Title: Murine hepatitis virus A59 infection versus mock in mouse H2.35 liver epithelial cells

H2.35 cells, a mouse hepatocyte-derived epithelial line, were infected with murine hepatitis virus strain A59 or left uninfected and then kept for 24 h in medium containing the 0.5% DMSO vehicle. MHV-A59 is a mouse betacoronavirus that replicates in liver cells and is widely used as a lower-biosafety model for SARS-CoV-2. Its genome encodes the replicase polyprotein plus structural proteins such as spike, membrane protein and nucleoprotein.

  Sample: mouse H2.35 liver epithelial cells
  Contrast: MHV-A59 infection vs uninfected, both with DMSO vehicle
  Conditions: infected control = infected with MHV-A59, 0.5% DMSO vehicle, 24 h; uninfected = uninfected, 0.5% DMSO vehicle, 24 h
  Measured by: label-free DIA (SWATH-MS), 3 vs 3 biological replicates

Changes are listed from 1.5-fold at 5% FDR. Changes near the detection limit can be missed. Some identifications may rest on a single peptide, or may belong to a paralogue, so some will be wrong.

Of 2908 proteins tested, 4 were higher and 9 lower in “infected control” than in “uninfected”.

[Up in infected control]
symbol	protein	fold change	q
N	Nucleoprotein	24000x	4e-07
M	Membrane protein	7000x	0.0002
S	Spike glycoprotein	1700x	6e-05
rep	Replicase polyprotein 1ab	20x	0.009

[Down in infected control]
gene name	protein	fold change	q
Mrfap1	MORF4 family-associated protein 1	22x	0.02
Cdt1	DNA replication factor Cdt1	11x	0.009
Loxl2	Lysyl oxidase homolog 2	9.6x	0.03
Mlf2	Myeloid leukemia factor 2	8.3x	0.05
Hmox1	Heme oxygenase 1	6.5x	0.009
Ifitm3	Interferon-induced transmembrane protein 3	3.6x	0.03
Lama5	Laminin subunit alpha-5	3.3x	0.03
Pld3	5'-3' exonuclease PLD3	3.2x	0.02
H2-K1	H-2 class I histocompatibility antigen, K-D alpha chain	2.6x	0.03

The viral nucleoprotein, membrane protein, spike and replicase polyprotein lead the increases; because they are not expected in uninfected cells, their fold values reflect comparison with background and are not true ratios. Host proteins lower in infected cells include the DNA replication licensing factor Cdt1, heme oxygenase 1, the antiviral restriction factor Ifitm3 and the MHC class I chain H2-K1.